**mioC Protein MioC, Escherichia coli**

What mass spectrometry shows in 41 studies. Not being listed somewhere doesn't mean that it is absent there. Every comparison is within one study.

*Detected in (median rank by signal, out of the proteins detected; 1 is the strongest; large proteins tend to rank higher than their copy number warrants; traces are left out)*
- cultured cells (Escherichia coli with Escherichia virus T7); #490 of 2700 (1 study)
- biofilm; #780 of 2400 (1 study)
- cultured cells; #840 of 1900 (35 studies, middle half 650 to 1000)
- cultured cells (Escherichia coli with Escherichia phage hildybeyeler); #1200 of 2400 (1 study)
- cultured cells (Escherichia coli with Piromyces finnis); #1000 of 1600 (1 study)

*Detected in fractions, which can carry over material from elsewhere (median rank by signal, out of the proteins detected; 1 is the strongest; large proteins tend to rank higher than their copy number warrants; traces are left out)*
- cultured cells, insoluble fraction; #570 of 2100 (1 study)
- cultured cells, soluble fraction; #570 of 2100 (1 study)

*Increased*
- Escherichia coli ATCC 25922 grown to early stationary phase in Mueller-Hinton broth | nitroxoline-resistant mutant M10 vs wild type | 1.6x (n=4)
- engineered E. coli strain MX203 cultures | 0.5 mM IPTG vs no IPTG, phaB plasmid | 2.5x (n=3)

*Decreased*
- Escherichia coli clinical isolate FI10 cultures in LB medium | recA deletion vs wild type, both treated with ciprofloxacin | 1.9x (n=6)
- Escherichia coli clinical isolate FI14 cultures in LB medium | recA deletion vs wild type, both treated with ciprofloxacin | 1.8x (n=6)
- Escherichia coli BW25113 cells grown in M9 minimal medium | argR deletion vs wild type, both in glucose plus L-arginine | 1.6x (n=3)
- Escherichia coli BLR(DE3) cells grown in Luria Bertani broth | stationary phase (22 h) vs exponential phase (3 h) | 6.6x (n=5)